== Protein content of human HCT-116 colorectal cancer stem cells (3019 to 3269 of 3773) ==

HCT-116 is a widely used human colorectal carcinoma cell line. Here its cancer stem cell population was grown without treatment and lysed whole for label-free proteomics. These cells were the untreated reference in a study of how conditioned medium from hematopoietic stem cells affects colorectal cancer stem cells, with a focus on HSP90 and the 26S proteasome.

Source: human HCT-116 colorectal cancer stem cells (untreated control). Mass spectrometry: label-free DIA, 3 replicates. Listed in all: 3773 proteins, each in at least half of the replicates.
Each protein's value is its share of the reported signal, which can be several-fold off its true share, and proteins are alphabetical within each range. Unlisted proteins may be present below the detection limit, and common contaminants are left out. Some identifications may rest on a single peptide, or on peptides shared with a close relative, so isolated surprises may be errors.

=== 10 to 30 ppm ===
ABCB10 (ATP-binding cassette sub-family B member 10, mitochondrial) [Q9NRK6]; ABLIM1 (Actin-binding LIM protein 1) [O14639]; ACAP2 (Arf-GAP with coiled-coil, ANK repeat and PH domain-containing protein 2) [Q15057]; ACTN2 (Alpha-actinin-2) [P35609]; AGAP3 (Arf-GAP with GTPase, ANK repeat and PH domain-containing protein 3) [Q96P47]; AGO3/AGO4 (Protein argonaute-3) [Q9H9G7]; ALDH6A1 (Methylmalonate-semialdehyde/malonate-semialdehyde dehydrogenase [acylating], mitochondrial) [Q02252]; ANLN (Anillin) [Q9NQW6]; AP1S1 (AP-1 complex subunit sigma-1A) [P61966]; AP2S1 (AP-2 complex subunit sigma) [P53680]; APOBEC3C (DNA dC->dU-editing enzyme APOBEC-3C) [Q9NRW3]; APOL2 (Apolipoprotein L2) [Q9BQE5]; ARL6IP4 (ADP-ribosylation factor-like protein 6-interacting protein 4) [Q66PJ3]; ATE1 (Arginyl-tRNA--protein transferase 1) [O95260]; ATG9A (Autophagy-related protein 9A) [Q7Z3C6]; ATP13A1 (Endoplasmic reticulum transmembrane helix translocase) [Q9HD20]; ATP5IF1 (ATPase inhibitor, mitochondrial) [Q9UII2]; BACC1 (BPTF-associated chromatin complex component 1) [Q8IXM2]; BAD (Bcl2-associated agonist of cell death) [Q92934]; BAZ2A (Bromodomain adjacent to zinc finger domain protein 2A) [Q9UIF9]; BCL10 (B-cell lymphoma/leukemia 10) [O95999]; C1orf174 (UPF0688 protein C1orf174) [Q8IYL3]; C1orf52 (UPF0690 protein C1orf52) [Q8N6N3]; CACTIN (Splicing factor Cactin) [Q8WUQ7]; CADM4 (Cell adhesion molecule 4) [Q8NFZ8]; CARHSP1 (Calcium-regulated heat-stable protein 1) [Q9Y2V2]; CC2D1A (Coiled-coil and C2 domain-containing protein 1A) [Q6P1N0]; CCNL1 (Cyclin-L1) [Q9UK58].
CCS (Copper chaperone for superoxide dismutase) [O14618]; CDCA5 (Sororin) [Q96FF9]; CDYL (Chromodomain Y-like protein) [Q9Y232]; CEBPZ (CCAAT/enhancer-binding protein zeta) [Q03701]; CENPV (Centromere protein V) [Q7Z7K6]; CERT1 (Ceramide transfer protein) [Q9Y5P4]; CGGBP1 (CGG triplet repeat-binding protein 1) [Q9UFW8]; CHAF1B (Chromatin assembly factor 1 subunit B) [Q13112]; CHD1 (Chromodomain-helicase-DNA-binding protein 1) [O14646]; CHMP6 (Charged multivesicular body protein 6) [Q96FZ7]; CIB1 (Calcium and integrin-binding protein 1) [Q99828]; CLIP1 (CAP-Gly domain-containing linker protein 1) [P30622]; CLU (Clusterin) [P10909]; COA6 (Cytochrome c oxidase assembly factor 6 homolog) [Q5JTJ3]; COG4 (Conserved oligomeric Golgi complex subunit 4) [Q9H9E3]; COMTD1 (Catechol O-methyltransferase domain-containing protein 1) [Q86VU5]; COPS2 (COP9 signalosome complex subunit 2) [P61201]; COPS6 (COP9 signalosome complex subunit 6) [Q7L5N1]; CORO1A (Coronin-1A) [P31146]; CTU1 (Cytoplasmic tRNA 2-thiolation protein 1) [Q7Z7A3]; CWC22 (Pre-mRNA-splicing factor CWC22 homolog) [Q9HCG8]; CWC27 (Spliceosome-associated protein CWC27 homolog) [Q6UX04]; CXADR (Coxsackievirus and adenovirus receptor) [P78310]; DDX49 (Probable ATP-dependent RNA helicase DDX49) [Q9Y6V7]; DHX8 (ATP-dependent RNA helicase DHX8) [Q14562]; DIMT1 (Dimethyladenosine transferase) [Q9UNQ2]; DTX3L (E3 ubiquitin-protein ligase DTX3L) [Q8TDB6]; DUS3L (tRNA-dihydrouridine(47) synthase [NAD(P)(+)]-like) [Q96G46].
DYNLT1 (Dynein light chain Tctex-type 1) [P63172]; EED (Polycomb protein EED) [O75530]; EHMT1 (Histone-lysine N-methyltransferase EHMT1) [Q9H9B1]; ELMO3 (Engulfment and cell motility protein 3) [Q96BJ8]; EMC4 (ER membrane protein complex subunit 4) [Q5J8M3]; ENSA (Alpha-endosulfine) [O43768]; EPS8L1 (Epidermal growth factor receptor kinase substrate 8-like protein 1) [Q8TE68]; ESRP2 (Epithelial splicing regulatory protein 2) [Q9H6T0]; FAM91A1 (Protein FAM91A1) [Q658Y4]; FANCD2 (Fanconi anemia group D2 protein) [Q9BXW9]; FAR1 (Fatty acyl-CoA reductase 1) [Q8WVX9]; FKBP10 (Peptidyl-prolyl cis-trans isomerase FKBP10) [Q96AY3]; FRG1 (Protein FRG1) [Q14331]; FTSJ1 (tRNA (cytidine(32)/guanosine(34)-2'-O)-methyltransferase) [Q9UET6]; GINS3 (DNA replication complex GINS protein PSF3) [Q9BRX5]; GOLM2 (Protein GOLM2) [Q6P4E1]; GOLPH3L (Golgi phosphoprotein 3-like) [Q9H4A5]; GPALPP1 (GPALPP motifs-containing protein 1) [Q8IXQ4]; GTF3C1 (General transcription factor 3C polypeptide 1) [Q12789]; GTPBP1 (GTP-binding protein 1) [O00178]; H2AX (Histone H2AX) [P16104]; HAUS4 (HAUS augmin-like complex subunit 4) [Q9H6D7]; HEATR6 (HEAT repeat-containing protein 6) [Q6AI08]; HERC5 (E3 ISG15--protein ligase HERC5) [Q9UII4]; HIBCH (3-hydroxyisobutyryl-CoA hydrolase, mitochondrial) [Q6NVY1]; HIP1 (Huntingtin-interacting protein 1) [O00291]; HLTF (Helicase-like transcription factor) [Q14527]; HPCAL1/HPCA (Hippocalcin-like protein 1) [P37235].
IFIT5 (Interferon-induced protein with tetratricopeptide repeats 5) [Q13325]; IFITM1/IFITM3/IFITM2 (Interferon-induced transmembrane protein 1) [P13164]; IGF2 (Insulin-like growth factor 2) [P01344]; IKBKG (NF-kappa-B essential modulator) [Q9Y6K9]; INPP4B (Inositol polyphosphate 4-phosphatase type II) [O15327]; INPP5J (Phosphatidylinositol 4,5-bisphosphate 5-phosphatase A) [Q15735]; INTS13 (Integrator complex subunit 13) [Q9NVM9]; JADE3 (Protein Jade-3) [Q92613]; JAGN1 (Protein jagunal homolog 1) [Q8N5M9]; KAT7 (Histone acetyltransferase KAT7) [O95251]; KATNA1 (Katanin p60 ATPase-containing subunit A1) [O75449]; KIF1B (Kinesin-like protein KIF1B) [O60333]; KIF21A (Kinesin-like protein KIF21A) [Q7Z4S6]; KIF4A (Chromosome-associated kinesin KIF4A) [O95239]; KIFC1 (Kinesin-like protein KIFC1) [Q9BW19]; LAMB1 (Laminin subunit beta-1) [P07942]; LEMD3 (Inner nuclear membrane protein Man1) [Q9Y2U8]; LGALS3 (Galectin-3) [P17931]; LIPE (Hormone-sensitive lipase) [Q05469]; LSM14A (Protein LSM14 homolog A) [Q8ND56]; LTBP3 (Latent-transforming growth factor beta-binding protein 3) [Q9NS15]; LTBP4 (Latent-transforming growth factor beta-binding protein 4) [Q8N2S1]; MAEA (E3 ubiquitin-protein transferase MAEA) [Q7L5Y9]; MANBAL (Protein MANBAL) [Q9NQG1]; MAP4K4 (Mitogen-activated protein kinase kinase kinase kinase 4) [O95819]; MCAM (Cell surface glycoprotein MUC18) [P43121]; MECP2 (Methyl-CpG-binding protein 2) [P51608]; MEN1 (Menin) [O00255].
MFGE8 (Lactadherin) [Q08431]; MINDY3 (Ubiquitin carboxyl-terminal hydrolase MINDY-3) [Q9H8M7]; MMAB (Corrinoid adenosyltransferase MMAB) [Q96EY8]; MMTAG2 (Multiple myeloma tumor-associated protein 2) [Q9BU76]; MMUT (Methylmalonyl-CoA mutase, mitochondrial) [P22033]; MON2 (Protein MON2 homolog) [Q7Z3U7]; MPHOSPH10 (U3 small nucleolar ribonucleoprotein protein MPP10) [O00566]; MRPL16 (Large ribosomal subunit protein uL16m) [Q9NX20]; MRPL44 (Large ribosomal subunit protein mL44) [Q9H9J2]; MRPS11 (Small ribosomal subunit protein uS11m) [P82912]; MSL1 (Male-specific lethal 1 homolog) [Q68DK7]; NAB2 (NGFI-A-binding protein 2) [Q15742]; NAPG (Gamma-soluble NSF attachment protein) [Q99747]; NAT14 (Probable N-acetyltransferase 14) [Q8WUY8]; NDUFA6 (NADH dehydrogenase [ubiquinone] 1 alpha subcomplex subunit 6) [P56556]; NEDD4L (E3 ubiquitin-protein ligase NEDD4-like) [Q96PU5]; NENF (Neudesin) [Q9UMX5]; NFU1 (NFU1 iron-sulfur cluster scaffold homolog, mitochondrial) [Q9UMS0]; NHERF2 (Na(+)/H(+) exchange regulatory cofactor NHE-RF2) [Q15599]; NIF3L1 (NIF3-like protein 1) [Q9GZT8]; NLRP2 (NACHT, LRR and PYD domains-containing protein 2) [Q9NX02]; NOC4L (Nucleolar complex protein 4 homolog) [Q9BVI4]; NSMCE3 (Non-structural maintenance of chromosomes element 3 homolog) [Q96MG7]; NT5C2 (Cytosolic purine 5'-nucleotidase) [P49902]; NT5C3A (Cytosolic 5'-nucleotidase 3A) [Q9H0P0]; NTHL1 (Endonuclease III-like protein 1) [P78549]; NUDT3 (Diphosphoinositol polyphosphate phosphohydrolase 1) [O95989]; NUSAP1 (Nucleolar and spindle-associated protein 1) [Q9BXS6].
OSBPL10 (Oxysterol-binding protein-related protein 10) [Q9BXB5]; PABIR2 (PABIR family member 2) [Q7Z309]; PARP14 (Protein mono-ADP-ribosyltransferase PARP14) [Q460N5]; PARS2 (Probable proline--tRNA ligase, mitochondrial) [Q7L3T8]; PAWR (PRKC apoptosis WT1 regulator protein) [Q96IZ0]; PC (Pyruvate carboxylase, mitochondrial) [P11498]; PCM1 (Pericentriolar material 1 protein) [Q15154]; PDCD2 (Programmed cell death protein 2) [Q16342]; PDHX (Pyruvate dehydrogenase protein X component, mitochondrial) [O00330]; PFKFB3 (6-phosphofructo-2-kinase/fructose-2,6-bisphosphatase 3) [Q16875]; PHIP (PH-interacting protein) [Q8WWQ0]; PI4K2A (Phosphatidylinositol 4-kinase type 2-alpha) [Q9BTU6]; PIK3R4 (Phosphoinositide 3-kinase regulatory subunit 4) [Q99570]; PIR (Pirin) [O00625]; PLEKHA1 (Pleckstrin homology domain-containing family A member 1) [Q9HB21]; PNKP (Bifunctional polynucleotide phosphatase/kinase) [Q96T60]; POLD1 (DNA polymerase delta catalytic subunit) [P28340]; POLD2 (DNA polymerase delta subunit 2) [P49005]; POLR3F (DNA-directed RNA polymerase III subunit RPC6) [Q9H1D9]; PON2 (Serum paraoxonase/arylesterase 2) [Q15165]; POP4 (Ribonuclease P protein subunit p29) [O95707]; POU2F1 (POU domain, class 2, transcription factor 1) [P14859]; PPP3R1 (Calcineurin subunit B type 1) [P63098]; PPP4R2 (Serine/threonine-protein phosphatase 4 regulatory subunit 2) [Q9NY27]; PPP4R3A (Serine/threonine-protein phosphatase 4 regulatory subunit 3A) [Q6IN85]; PPP6R3 (Serine/threonine-protein phosphatase 6 regulatory subunit 3) [Q5H9R7]; PRKCA (Protein kinase C alpha type) [P17252]; PRPF38B (Pre-mRNA-splicing factor 38B) [Q5VTL8].
PTGR1 (Prostaglandin reductase 1) [Q14914]; PUM3 (Pumilio homolog 3) [Q15397]; PURA (Transcriptional activator protein Pur-alpha) [Q00577]; PUS1 (Pseudouridylate synthase 1 homolog) [Q9Y606]; QRICH1 (Transcriptional regulator QRICH1) [Q2TAL8]; RAB23 (Ras-related protein Rab-23) [Q9ULC3]; RAB2B (Ras-related protein Rab-2B) [Q8WUD1]; RAB3A (Ras-related protein Rab-3A) [P20336]; RAB3GAP1 (Rab3 GTPase-activating protein catalytic subunit) [Q15042]; RABAC1 (Prenylated Rab acceptor protein 1) [Q9UI14]; RABL3 (Rab-like protein 3) [Q5HYI8]; RBMS1 (RNA-binding motif, single-stranded-interacting protein 1) [P29558]; RER1 (Protein RER1) [O15258]; RETSAT (All-trans-retinol 13,14-reductase) [Q6NUM9]; RFX1 (MHC class II regulatory factor RFX1) [P22670]; RNF10 (E3 ubiquitin-protein ligase RNF10) [Q8N5U6]; RNF31 (E3 ubiquitin-protein ligase RNF31) [Q96EP0]; RPTOR (Regulatory-associated protein of mTOR) [Q8N122]; RPUSD3 (Mitochondrial mRNA pseudouridine synthase RPUSD3) [Q6P087]; SACM1L (Phosphatidylinositol-3-phosphatase SAC1) [Q9NTJ5]; SAMD1 (Sterile alpha motif domain-containing protein 1) [Q6SPF0]; SCLY (Selenocysteine lyase) [Q96I15]; SCYL2 (SCY1-like protein 2) [Q6P3W7]; SDC1 (Syndecan-1) [P18827]; SDR39U1 (Epimerase family protein SDR39U1) [Q9NRG7]; SETD1A (Histone-lysine N-methyltransferase SETD1A) [O15047]; SETD7 (Histone-lysine N-methyltransferase SETD7) [Q8WTS6]; SFT2D2 (Vesicle transport protein SFT2B) [O95562].
SIN3B (Paired amphipathic helix protein Sin3b) [O75182]; SIRT5 (NAD-dependent protein deacylase sirtuin-5, mitochondrial) [Q9NXA8]; SLC30A9 (Proton-coupled zinc antiporter SLC30A9, mitochondrial) [Q6PML9]; SLC38A2 (Sodium-coupled neutral amino acid symporter 2) [Q96QD8]; SMPDL3B (Acid sphingomyelinase-like phosphodiesterase 3b) [Q92485]; SMTN (Smoothelin) [P53814]; SNAP23 (Synaptosomal-associated protein 23) [O00161]; SOWAHC (Ankyrin repeat domain-containing protein SOWAHC) [Q53LP3]; SRSF5 (Serine/arginine-rich splicing factor 5) [Q13243]; STRIP1 (Striatin-interacting protein 1) [Q5VSL9]; STRN (Striatin) [O43815]; STX6 (Syntaxin-6) [O43752]; STXBP1 (Syntaxin-binding protein 1) [P61764]; SYNE2 (Nesprin-2) [Q8WXH0]; TBC1D10A (TBC1 domain family member 10A) [Q9BXI6]; TBC1D10B (TBC1 domain family member 10B) [Q4KMP7]; TELO2 (Telomere length regulation protein TEL2 homolog) [Q9Y4R8]; THBS1 (Thrombospondin-1) [P07996]; TJP2 (Tight junction protein 2) [Q9UDY2]; TLE3 (Transducin-like enhancer protein 3) [Q04726]; TMED1 (Transmembrane emp24 domain-containing protein 1) [Q13445]; TMEM106B (Transmembrane protein 106B) [Q9NUM4]; TMEM205 (Transmembrane protein 205) [Q6UW68]; TMEM263 (Transmembrane protein 263) [Q8WUH6]; TMEM43 (Transmembrane protein 43) [Q9BTV4]; TOM1 (Target of Myb1 membrane trafficking protein) [O60784]; TOMM7 (Mitochondrial import receptor subunit TOM7 homolog) [Q9P0U1]; TP53I11 (Tumor protein p53-inducible protein 11) [O14683].
TRIP4 (Activating signal cointegrator 1) [Q15650]; TRMT1L (tRNA (guanine(27)-N(2))-dimethyltransferase) [Q7Z2T5]; TSEN15 (tRNA-splicing endonuclease subunit Sen15) [Q8WW01]; TSSC4 (U5 small nuclear ribonucleoprotein TSSC4) [Q9Y5U2]; TXLNG (Gamma-taxilin) [Q9NUQ3]; UBAP1 (Ubiquitin-associated protein 1) [Q9NZ09]; UBR7 (Putative E3 ubiquitin-protein ligase UBR7) [Q8N806]; UCK2/UCK1 (Uridine-cytidine kinase 2) [Q9BZX2]; UQCRH (Cytochrome b-c1 complex subunit 6, mitochondrial) [P07919]; VCAN (Versican core protein) [P13611]; VPS18 (Vacuolar protein sorting-associated protein 18 homolog) [Q9P253]; VPS26C (Vacuolar protein sorting-associated protein 26C) [O14972]; WAC (WW domain-containing adapter protein with coiled-coil) [Q9BTA9]; WDHD1 (WD repeat and HMG-box DNA-binding protein 1) [O75717]; WDR48 (WD repeat-containing protein 48) [Q8TAF3]; WDR82 (WD repeat-containing protein 82) [Q6UXN9]; WNK1 (Serine/threonine-protein kinase WNK1) [Q9H4A3]; YIF1B (Protein YIF1B) [Q5BJH7]; YIPF5 (Protein YIPF5) [Q969M3]; YME1L1 (ATP-dependent zinc metalloprotease YME1L1) [Q96TA2]; ZBTB21 (Zinc finger and BTB domain-containing protein 21) [Q9ULJ3]; ZC3H13 (Zinc finger CCCH domain-containing protein 13) [Q5T200]; ZC3H4 (Zinc finger CCCH domain-containing protein 4) [Q9UPT8]; ZNF280C (Zinc finger protein 280C) [Q8ND82]; ZNF592 (Zinc finger protein 592) [Q92610]; ZNF830 (Zinc finger protein 830) [Q96NB3]; ZW10 (Centromere/kinetochore protein zw10 homolog) [O43264].